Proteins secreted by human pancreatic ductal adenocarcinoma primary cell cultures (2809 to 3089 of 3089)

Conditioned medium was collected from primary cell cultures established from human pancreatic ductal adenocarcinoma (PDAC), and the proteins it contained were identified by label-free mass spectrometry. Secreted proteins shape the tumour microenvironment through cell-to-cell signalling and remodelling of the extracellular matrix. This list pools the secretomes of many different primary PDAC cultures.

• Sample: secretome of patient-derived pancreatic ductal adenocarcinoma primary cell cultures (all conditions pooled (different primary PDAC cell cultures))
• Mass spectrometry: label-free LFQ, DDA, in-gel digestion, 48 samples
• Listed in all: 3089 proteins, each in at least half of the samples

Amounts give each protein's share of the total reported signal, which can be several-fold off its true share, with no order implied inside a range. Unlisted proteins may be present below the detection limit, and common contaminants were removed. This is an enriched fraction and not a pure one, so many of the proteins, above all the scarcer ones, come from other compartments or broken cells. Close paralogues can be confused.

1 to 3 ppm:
• ACTR10 (Actin-related protein 10)  annotated in: cytoplasm and cytoskeleton
• ADGRE2 (Adhesion G protein-coupled receptor E2)  annotated in: cell membrane and cell projection
• ADNP (Activity-dependent neuroprotector homeobox protein)  annotated in: nucleus and chromosome
• ANK3 (Ankyrin-3)  annotated in: cytoplasm and cytoskeleton
• ANTXR2 (Anthrax toxin receptor 2)  annotated in: cell membrane and endoplasmic reticulum
• ARFGAP3 (ADP-ribosylation factor GTPase-activating protein 3)  annotated in: cytoplasm and Golgi
• ARFGEF1 (Brefeldin A-inhibited guanine nucleotide-exchange protein 1)  annotated in: cytoplasm and perinuclear region
• ARHGEF7 (Rho guanine nucleotide exchange factor 7)  annotated in: cell junction and focal adhesion
• ARID1A (AT-rich interactive domain-containing protein 1A)  annotated in: nucleus
• ARRDC1 (Arrestin domain-containing protein 1)  annotated in: cell membrane
• ATF2 (Cyclic AMP-dependent transcription factor ATF-2)  annotated in: nucleus and cytoplasm
• ATF7IP (Activating transcription factor 7-interacting protein 1)  annotated in: nucleus
• ATP2B4 (Plasma membrane calcium-transporting ATPase 4)  annotated in: cell membrane and cell projection
• ATP5PD (ATP synthase peripheral stalk subunit d, mitochondrial)  annotated in: mitochondrion
• ATP6V1H (V-type proton ATPase subunit H)  annotated in: cytoplasmic vesicle and clathrin-coated vesicle membrane
• ATXN10 (Ataxin-10)  annotated in: cytoplasm and perinuclear region
• BCL10 (B-cell lymphoma/leukemia 10)  annotated in: cytoplasm and perinuclear region
• BST2 (Bone marrow stromal antigen 2)  annotated in: Golgi and cell membrane
• C1orf122 (Uncharacterized protein C1orf122)
• C4B/C4A (Complement C4-B)  annotated in: secreted and synapse
• CA12 (Carbonic anhydrase 12)  annotated in: membrane and cell membrane
• CACNA2D1 (Voltage-dependent calcium channel subunit alpha-2/delta-1)  annotated in: membrane and cell membrane
• CASP4 (Caspase-4)  annotated in: cytoplasm and cytosol
• CCNB1 (G2/mitotic-specific cyclin-B1)  annotated in: cytoplasm and nucleus
• CD63 (CD63 antigen)  annotated in: cell membrane and lysosome
• CD99 (CD99 antigen)  annotated in: membrane
• CFAP36 (Cilia- and flagella-associated protein 36)  annotated in: nucleus and cytoplasm
• CHCHD5 (Coiled-coil-helix-coiled-coil-helix domain-containing protein 5)  annotated in: mitochondrion
• CHLSN (Protein cholesin)  annotated in: secreted
• CHRAC1 (Chromatin accessibility complex protein 1)  annotated in: nucleus
• CHST3 (Carbohydrate sulfotransferase 3)  annotated in: Golgi
• CHTOP (Chromatin target of PRMT1 protein)  annotated in: nucleus and nucleolus
• CISD2 (CDGSH iron-sulfur domain-containing protein 2)  annotated in: endoplasmic reticulum and mitochondrion
• CLIC3 (Chloride intracellular channel protein 3)  annotated in: nucleus and membrane
• CLIP2 (CAP-Gly domain-containing linker protein 2)  annotated in: cytoplasm and cytoskeleton
• CNPY4 (Protein canopy homolog 4)  annotated in: secreted
• COCH (Cochlin)  annotated in: secreted and extracellular space
• COG3 (Conserved oligomeric Golgi complex subunit 3)  annotated in: Golgi
• CPQ (Carboxypeptidase Q)  annotated in: endoplasmic reticulum and Golgi
• CRAT (Carnitine O-acetyltransferase)  annotated in: endoplasmic reticulum and peroxisome
• CST1 (Cystatin-SN)  annotated in: secreted
• CUL4A (Cullin-4A)
• DDX24 (ATP-dependent RNA helicase DDX24)  annotated in: cytoplasm and nucleus
• DNAJB4 (DnaJ homolog subfamily B member 4)  annotated in: cytoplasm and cell membrane
• DSG3 (Desmoglein-3)  annotated in: cell membrane and cell junction
• EHBP1 (EH domain-binding protein 1)  annotated in: cytoplasm and membrane
• EMG1 (Ribosomal RNA small subunit methyltransferase NEP1)  annotated in: nucleus and nucleolus
• EPS8L1 (Epidermal growth factor receptor kinase substrate 8-like protein 1)  annotated in: cytoplasm
• ERLIN1 (Erlin-1)  annotated in: endoplasmic reticulum
• ERVMER34-1 (Endogenous retroviral envelope protein HEMO)  annotated in: cell membrane and secreted
• ESYT2 (Extended synaptotagmin-2)  annotated in: cell membrane and endoplasmic reticulum
• EXOSC10 (Exosome complex component 10)  annotated in: cytoplasm and nucleus
• FAM234A (Protein FAM234A)  annotated in: membrane
• FBN2 (Fibrillin-2)  annotated in: secreted and extracellular space
• FGD4 (FYVE, RhoGEF and PH domain-containing protein 4)  annotated in: cytoplasm and cytoskeleton
• FHIT (Bis(5'-adenosyl)-triphosphatase)  annotated in: cytoplasm and mitochondrion
• FNBP4 (Formin-binding protein 4)
• GALK1 (Galactokinase)
• GAPVD1 (GTPase-activating protein and VPS9 domain-containing protein 1)  annotated in: membrane and endosome
• GATAD2B (Transcriptional repressor p66-beta)  annotated in: nucleus and chromosome
• GBP2 (Guanylate-binding protein 2)  annotated in: cytoplasmic vesicle membrane and Golgi
• GLCE (D-glucuronyl C5-epimerase)  annotated in: Golgi
• GPD1L (Glycerol-3-phosphate dehydrogenase 1-like protein)  annotated in: cytoplasm
• GRSF1 (G-rich sequence factor 1)  annotated in: mitochondrion and cytoplasm
• GSK3A (Glycogen synthase kinase-3 alpha)
• GTF2A2 (Transcription initiation factor IIA subunit 2)  annotated in: nucleus
• HIP1 (Huntingtin-interacting protein 1)  annotated in: cytoplasm and nucleus
• HLA-B (HLA class I histocompatibility antigen, B alpha chain)  annotated in: cell membrane and endoplasmic reticulum
• HPDL (4-hydroxyphenylpyruvate dioxygenase-like protein)  annotated in: mitochondrion
• HPF1 (Histone PARylation factor 1)  annotated in: chromosome and nucleus
• HTATIP2 (Protein HTATIP2)  annotated in: cytoplasm
• HTRA3 (Serine protease HTRA3)  annotated in: secreted
• IL1RL1 (Interleukin-1 receptor-like 1)  annotated in: cell membrane and secreted
• ILK (Scaffold protein ILK)  annotated in: cell junction and focal adhesion
• ILKAP (Integrin-linked kinase-associated serine/threonine phosphatase 2C)  annotated in: cytoplasm
• INIP (SOSS complex subunit C)  annotated in: nucleus
• IRGQ (Immunity-related GTPase family Q protein)  annotated in: lysosome and cytoplasmic vesicle
• KCMF1 (E3 ubiquitin-protein ligase KCMF1)  annotated in: cytoplasm and late endosome
• KCTD12 (BTB/POZ domain-containing protein KCTD12)  annotated in: presynaptic cell membrane and postsynaptic cell membrane
• KDM1A (Lysine-specific histone demethylase 1A)  annotated in: nucleus and chromosome
• KIRREL1 (Kin of IRRE-like protein 1)  annotated in: cell membrane
• KLK13 (Kallikrein-13)  annotated in: secreted
• KRI1 (Protein KRI1 homolog)
• KRR1 (KRR1 small subunit processome component homolog)  annotated in: nucleus and nucleolus
• LEO1 (RNA polymerase-associated protein LEO1)  annotated in: nucleus
• LIG3 (DNA ligase 3)  annotated in: mitochondrion and nucleus
• LIMCH1 (LIM and calponin homology domains-containing protein 1)  annotated in: cytoplasm and cytoskeleton
• LIMS1 (LIM and senescent cell antigen-like-containing domain protein 1)  annotated in: cell junction and focal adhesion
• LOXL4 (Lysyl oxidase homolog 4)  annotated in: secreted and extracellular space
• LTBR (Tumor necrosis factor receptor superfamily member 3)  annotated in: membrane
• LUC7L (Putative RNA-binding protein Luc7-like 1)
• LYNX1 (Ly-6/neurotoxin-like protein 1)
• MAP7 (Ensconsin)  annotated in: cytoplasm and perinuclear region
• MAPK3 (Mitogen-activated protein kinase 3)  annotated in: cytoplasm and nucleus
• MB (Myoglobin)  annotated in: cytoplasm and sarcoplasm
• MCCC2 (Methylcrotonoyl-CoA carboxylase beta chain, mitochondrial)  annotated in: mitochondrion
• MEA1 (Male-enhanced antigen 1)
• MEGF9 (Multiple epidermal growth factor-like domains protein 9)  annotated in: membrane
• METTL3 (N(6)-adenosine-methyltransferase catalytic subunit METTL3)  annotated in: nucleus and cytoplasm
• MFAP5 (Microfibrillar-associated protein 5)  annotated in: secreted and extracellular space
• MGAT2 (Alpha-1,6-mannosyl-glycoprotein 2-beta-N-acetylglucosaminyltransferase)  annotated in: Golgi
• Mgu (Uroporphyrinogen-III synthase)  annotated in: cytoplasm and cytosol
• MICB (MHC class I polypeptide-related sequence B)  annotated in: cell membrane
• MIDEAS (Mitotic deacetylase-associated SANT domain protein)  annotated in: nucleus
• MIEN1 (Migration and invasion enhancer 1)  annotated in: cytoplasm and cytosol
• MORF4L2 (Mortality factor 4-like protein 2)  annotated in: nucleus
• MSRB3 (Methionine-R-sulfoxide reductase B3)  annotated in: endoplasmic reticulum and mitochondrion
• MUC16 (Mucin-16)  annotated in: cell membrane and secreted
• MVB12A (Multivesicular body subunit 12A)  annotated in: cytoplasm and nucleus
• MYBBP1A (Myb-binding protein 1A)  annotated in: cytoplasm and nucleus
• NCAPH (Condensin complex subunit 2)  annotated in: nucleus and cytoplasm
• NCKAP1 (Nck-associated protein 1)  annotated in: cell membrane and cell projection
• NCR3LG1 (Natural cytotoxicity triggering receptor 3 ligand 1)  annotated in: cell membrane
• NDUFA2 (NADH dehydrogenase [ubiquinone] 1 alpha subcomplex subunit 2)  annotated in: mitochondrion
• NIFK (MKI67 FHA domain-interacting nucleolar phosphoprotein)  annotated in: nucleus and nucleolus
• OSBPL8 (Oxysterol-binding protein-related protein 8)  annotated in: endoplasmic reticulum and nucleus
• OXR1 (Oxidation resistance protein 1)  annotated in: mitochondrion
• PACSIN3 (Protein kinase C and casein kinase substrate in neurons protein 3)  annotated in: cytoplasm and cell membrane
• PAK4 (Serine/threonine-protein kinase PAK 4)  annotated in: cytoplasm
• PARN (Poly(A)-specific ribonuclease PARN)  annotated in: nucleus and cytoplasm
• PAXBP1 (PAX3- and PAX7-binding protein 1)  annotated in: nucleus
• PBK (Lymphokine-activated killer T-cell-originated protein kinase)
• PCCA (Propionyl-CoA carboxylase alpha chain, mitochondrial)  annotated in: mitochondrion
• PCDHGA11/PCDHGA10 (Protocadherin gamma-A11)  annotated in: cell membrane
• PCYT2 (Ethanolamine-phosphate cytidylyltransferase)
• PEG10 (Retrotransposon-derived protein PEG10)  annotated in: extracellular vesicle membrane and cytoplasm
• PHF3 (PHD finger protein 3)
• PIH1D1 (PIH1 domain-containing protein 1)  annotated in: nucleus
• PLCB1 (1-phosphatidylinositol 4,5-bisphosphate phosphodiesterase beta-1)  annotated in: nucleus and cytoplasm
• PLEKHA5 (Pleckstrin homology domain-containing family A member 5)  annotated in: cytoplasm
• POGLUT1 (Protein O-glucosyltransferase 1)  annotated in: endoplasmic reticulum
• POLD3 (DNA polymerase delta subunit 3)  annotated in: cytoplasm and nucleus
• POLR1F (DNA-directed RNA polymerase I subunit RPA43)  annotated in: nucleus and nucleolus
• PPP1R1B (Protein phosphatase 1 regulatory subunit 1B)  annotated in: cytoplasm
• PRCC (Proline-rich protein PRCC)  annotated in: nucleus
• PRPF6 (Pre-mRNA-processing factor 6)  annotated in: nucleus and nucleoplasm
• PRTFDC1 (Phosphoribosyltransferase domain-containing protein 1)
• PXDN (Peroxidasin homolog)  annotated in: secreted and extracellular space
• RAB8A (Ras-related protein Rab-8A)  annotated in: cell membrane and Golgi
• RAET1E (Retinoic acid early transcript 1E)  annotated in: membrane and secreted
• RAMAC (RNA guanine-N7 methyltransferase activating subunit)  annotated in: nucleus
• RAP1A (Ras-related protein Rap-1A)  annotated in: cell membrane and cytoplasm
• RAVER1 (Ribonucleoprotein PTB-binding 1)  annotated in: nucleus and cytoplasm
• RBM28 (RNA-binding protein 28)  annotated in: nucleus and nucleolus
• RBMS1 (RNA-binding motif, single-stranded-interacting protein 1)  annotated in: nucleus
• RILPL1 (RILP-like protein 1)  annotated in: cytoplasm and cytosol
• RNF20 (E3 ubiquitin-protein ligase BRE1A)  annotated in: nucleus
• RNF7 (RING-box protein 2)  annotated in: cytoplasm and nucleus
• RNPS1 (RNA-binding protein with serine-rich domain 1)  annotated in: nucleus and cytoplasm
• RPP25 (Ribonuclease P protein subunit p25)  annotated in: nucleus and nucleolus
• RRM2B (Ribonucleoside-diphosphate reductase subunit M2 B)  annotated in: cytoplasm and nucleus
• RSRC1 (Serine/Arginine-related protein 53)  annotated in: nucleus and cytoplasm
• RSRC2 (Arginine/serine-rich coiled-coil protein 2)
• SAA2 (Serum amyloid A-2 protein)  annotated in: secreted
• SDHB (Succinate dehydrogenase [ubiquinone] iron-sulfur subunit, mitochondrial)  annotated in: mitochondrion
• SDSL (Serine dehydratase-like)
• SELENOH (Selenoprotein H)
• SH2D4A (SH2 domain-containing protein 4A)  annotated in: cytoplasm
• SIRPA/SIRPB1 (Tyrosine-protein phosphatase non-receptor type substrate 1)  annotated in: membrane
• SLC12A2 (Solute carrier family 12 member 2)  annotated in: basolateral cell membrane
• SLC44A2 (Choline transporter-like protein 2)  annotated in: cell membrane and mitochondrion
• SLC9A1 (Sodium/hydrogen exchanger 1)  annotated in: cell membrane and basolateral cell membrane
• SMPDL3A (Cyclic GMP-AMP phosphodiesterase SMPDL3A)  annotated in: secreted
• SMPDL3B (Acid sphingomyelinase-like phosphodiesterase 3b)  annotated in: secreted and cell membrane
• SON (Protein SON)  annotated in: nucleus
• SORBS2 (Sorbin and SH3 domain-containing protein 2)  annotated in: cytoplasm and perinuclear region
• SP100 (Nuclear autoantigen Sp-100)  annotated in: nucleus and pml body
• SRPX (Sushi repeat-containing protein SRPX)  annotated in: cell surface
• SSU72 (RNA polymerase II subunit A C-terminal domain phosphatase SSU72)  annotated in: nucleus and cytoplasm
• STIM1 (Stromal interaction molecule 1)  annotated in: cell membrane and endoplasmic reticulum
• STK10 (Serine/threonine-protein kinase 10)  annotated in: cell membrane
• SYMPK (Symplekin)  annotated in: cytoplasm and cytoskeleton
• TAB1 (TGF-beta-activated kinase 1 and MAP3K7-binding protein 1)  annotated in: cytoplasm and cytosol
• TBCD (Tubulin-specific chaperone D)  annotated in: cell junction and tight junction
• THOC2 (THO complex subunit 2)  annotated in: nucleus and cytoplasm
• THOC7 (THO complex subunit 7)  annotated in: cytoplasm and nucleus
• TIMM50 (Mitochondrial import inner membrane translocase subunit TIM50)  annotated in: mitochondrion and nucleus
• TIMP4 (Metalloproteinase inhibitor 4)  annotated in: secreted
• TLE3 (Transducin-like enhancer protein 3)  annotated in: nucleus
• TM9SF3 (Transmembrane 9 superfamily member 3)  annotated in: membrane
• TMSB15B/TMSB15A (Thymosin beta-15B)  annotated in: cytoplasm and cytoskeleton
• TMX1 (Thioredoxin-related transmembrane protein 1)  annotated in: endoplasmic reticulum and mitochondrion
• TPK1 (Thiamine pyrophosphokinase 1)
• TPRKB (EKC/KEOPS complex subunit TPRKB)  annotated in: cytoplasm and cytosol
• TRA2A (Transformer-2 protein homolog alpha)  annotated in: nucleus
• TRAFD1 (TRAF-type zinc finger domain-containing protein 1)
• TRMT61A (tRNA (adenine(58)-N(1))-methyltransferase catalytic subunit TRMT61A)  annotated in: nucleus
• TSPAN14 (Tetraspanin-14)  annotated in: cell membrane
• TSPAN6 (Tetraspanin-6)  annotated in: membrane
• UBE4B (Ubiquitin conjugation factor E4 B)  annotated in: cytoplasm and nucleus
• VEGFC (Vascular endothelial growth factor C)  annotated in: secreted
• VGF (Neurosecretory protein VGF)  annotated in: secreted and cytoplasmic vesicle
• WASHC3 (WASH complex subunit 3)  annotated in: early endosome
• WFS1 (Wolframin)  annotated in: endoplasmic reticulum and cytoplasmic vesicle
• WRAP53 (Telomerase Cajal body protein 1)  annotated in: nucleus and cajal body
• XRCC1 (DNA repair protein XRCC1)  annotated in: nucleus and chromosome
• YTHDF1 (YTH domain-containing family protein 1)  annotated in: cytoplasm and p-body
• ZC3H14 (Zinc finger CCCH domain-containing protein 14)  annotated in: nucleus and cytoplasm
• ZC3HC1 (Zinc finger C3HC-type protein 1)  annotated in: nucleus
• ZFAND6 (AN1-type zinc finger protein 6)  annotated in: cytoplasm
• ZNF428 (Zinc finger protein 428)

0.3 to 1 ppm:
• ARK2N (Protein ARK2N)  annotated in: nucleus
• ARL6IP4 (ADP-ribosylation factor-like protein 6-interacting protein 4)  annotated in: nucleus and nucleolus
• AVEN (Cell death regulator Aven)  annotated in: endomembrane system
• BST1 (ADP-ribosyl cyclase/cyclic ADP-ribose hydrolase 2)  annotated in: cell membrane
• C1orf174 (UPF0688 protein C1orf174)  annotated in: nucleus
• CDH17 (Cadherin-17)  annotated in: cell membrane
• CDH5 (Cadherin-5)  annotated in: cell junction and adherens junction
• CHI3L1 (Chitinase-3-like protein 1)  annotated in: secreted and extracellular space
• COASY (Bifunctional coenzyme A synthase)  annotated in: cytoplasm and mitochondrion
• COL17A1 (Collagen alpha-1(XVII) chain)  annotated in: cell junction and hemidesmosome
• CORO1A (Coronin-1A)  annotated in: cytoplasm and cytoskeleton
• CPS1 (Carbamoyl-phosphate synthase [ammonia], mitochondrial)  annotated in: mitochondrion and nucleus
• CRABP1 (Cellular retinoic acid-binding protein 1)  annotated in: cytoplasm
• CTR9 (RNA polymerase-associated protein CTR9 homolog)  annotated in: nucleus
• CXADR (Coxsackievirus and adenovirus receptor)  annotated in: cell membrane and basolateral cell membrane
• DDX41 (Probable ATP-dependent RNA helicase DDX41)  annotated in: nucleus and cytoplasm
• DHX16 (Pre-mRNA-splicing factor ATP-dependent RNA helicase DHX16)  annotated in: nucleus and nucleoplasm
• EIF4EBP2 (Eukaryotic translation initiation factor 4E-binding protein 2)  annotated in: cytoplasm and nucleus
• EPB41L3 (Band 4.1-like protein 3)  annotated in: cytoplasm and cytoskeleton
• FAM114A2 (Protein FAM114A2)
• FAM3A (Protein FAM3A)  annotated in: secreted
• FAM83H (Protein FAM83H)  annotated in: cytoplasm and cytoskeleton
• FAT2 (Protocadherin Fat 2)  annotated in: cell membrane and cell junction
• FCGBP (IgGFc-binding protein)  annotated in: secreted
• FKBP15 (FK506-binding protein 15)  annotated in: cytoplasm and cell projection
• FOSL2 (Fos-related antigen 2)  annotated in: nucleus
• GALNT18 (Polypeptide N-acetylgalactosaminyltransferase 18)  annotated in: Golgi
• GPATCH8 (G patch domain-containing protein 8)
• GSTA2/GSTA1/GSTA3 (Glutathione S-transferase A2)  annotated in: cytoplasm
• HS3ST1 (Heparan sulfate glucosamine 3-O-sulfotransferase 1)  annotated in: Golgi
• IGFBP5 (Insulin-like growth factor-binding protein 5)  annotated in: secreted and cytoplasm
• IMPA2 (Inositol monophosphatase 2)  annotated in: cytoplasm
• KRT20 (Keratin, type I cytoskeletal 20)  annotated in: cytoplasm
• MAPT (Microtubule-associated protein tau)  annotated in: cytoplasm and cytosol
• MMP9 (Matrix metalloproteinase-9)  annotated in: secreted and extracellular space
• MMRN2 (Multimerin-2)  annotated in: secreted and extracellular space
• NDNF (Protein NDNF)  annotated in: secreted
• NPNT (Nephronectin)  annotated in: secreted and extracellular space
• NTS (Neurotensin/neuromedin N)  annotated in: secreted and cytoplasmic vesicle
• OGT (UDP-N-acetylglucosamine--peptide N-acetylglucosaminyltransferase 110 kDa subunit)  annotated in: nucleus and cytoplasm
• PCCB (Propionyl-CoA carboxylase beta chain, mitochondrial)  annotated in: mitochondrion
• PCSK5 (Proprotein convertase subtilisin/kexin type 5)  annotated in: secreted and endomembrane system
• PEX14 (Peroxisomal membrane protein PEX14)  annotated in: peroxisome
• PIGR (Polymeric immunoglobulin receptor)  annotated in: cell membrane and secreted
• POLR1C (DNA-directed RNA polymerases I and III subunit RPAC1)  annotated in: nucleus and nucleolus
• PPIG (Peptidyl-prolyl cis-trans isomerase G)  annotated in: nucleus
• RB1 (Retinoblastoma-associated protein)  annotated in: nucleus and cytoplasm
• RP2 (Protein XRP2)  annotated in: cell membrane and cell projection
• RPL36AL (Ribosomal protein eL42-like)  annotated in: cytoplasm
• RRS1 (Ribosome biogenesis regulatory protein homolog)  annotated in: nucleus and nucleolus
• S100A3 (Protein S100-A3)  annotated in: cytoplasm
• SCEL (Sciellin)  annotated in: cytoplasm and membrane
• SEMA3F (Semaphorin-3F)  annotated in: secreted
• SERPINB2 (Plasminogen activator inhibitor 2)  annotated in: cytoplasm and secreted
• SERPINB7 (Serpin B7)  annotated in: cytoplasm
• SIN3A (Paired amphipathic helix protein Sin3a)  annotated in: nucleus and nucleolus
• SPAG1 (Sperm-associated antigen 1)  annotated in: cytoplasm and dynein axonemal particle
• SPATS2 (Spermatogenesis-associated serine-rich protein 2)  annotated in: cytoplasm
• SPON1 (Spondin-1)  annotated in: secreted and extracellular space
• STK38 (Serine/threonine-protein kinase 38)  annotated in: nucleus and cytoplasm
• SYCP1 (Synaptonemal complex protein 1)  annotated in: nucleus and chromosome
• TPD52L1 (Tumor protein D53)
• UBA52/UBB/UBC (Ubiquitin-ribosomal protein eL40 fusion protein)  annotated in: cytoplasm and nucleus
• UPF2 (Regulator of nonsense transcripts 2)  annotated in: cytoplasm and perinuclear region
• UTP18 (U3 small nucleolar RNA-associated protein 18 homolog)  annotated in: nucleus and nucleolus
• UTP3 (Something about silencing protein 10)  annotated in: nucleus and nucleolus
• WAPL (Wings apart-like protein homolog)  annotated in: nucleus and chromosome
• ZFAND5 (AN1-type zinc finger protein 5)  annotated in: cytoplasm

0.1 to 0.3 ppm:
• CDKN1B (Cyclin-dependent kinase inhibitor 1B)  annotated in: nucleus and cytoplasm
• CHGB (Secretogranin-1)  annotated in: secreted
• ENPP2 (Autotaxin)  annotated in: secreted
• FSTL4 (Follistatin-related protein 4)  annotated in: secreted
• NELL1 (Protein kinase C-binding protein NELL1)  annotated in: cytoplasm and nucleus
• NELL2 (Protein kinase C-binding protein NELL2)  annotated in: secreted
• POSTN (Periostin)  annotated in: Golgi and secreted
• UIMC1 (BRCA1-A complex subunit RAP80)  annotated in: nucleus

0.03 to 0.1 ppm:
• CLSTN2 (Calsyntenin-2)  annotated in: postsynaptic cell membrane and endoplasmic reticulum
• FREM2 (FRAS1-related extracellular matrix protein 2)  annotated in: cell membrane
• SPINK5 (Serine protease inhibitor Kazal-type 5)  annotated in: secreted

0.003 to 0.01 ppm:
• PPBP (Platelet basic protein)  annotated in: secreted